**Cytochrome c domain-containing protein (PA2481), Pseudomonas aeruginosa [Q9I101]**

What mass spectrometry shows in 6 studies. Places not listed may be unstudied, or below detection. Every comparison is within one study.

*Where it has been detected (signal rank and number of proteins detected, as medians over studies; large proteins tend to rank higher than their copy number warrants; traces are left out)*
cultured cells | #1600 of 2900 (6 studies, 780 to 2000)
cultured cells (Pseudomonas aeruginosa with Pseudomonas phage phiKZ) | #1900 of 3300 (1 study)

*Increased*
hydrogen peroxide (2 h) vs untreated 2 h control [Pseudomonas aeruginosa clinical isolate LESB58 grown in cation-adjusted Mueller-Hinton broth]: 2.2× (n=4)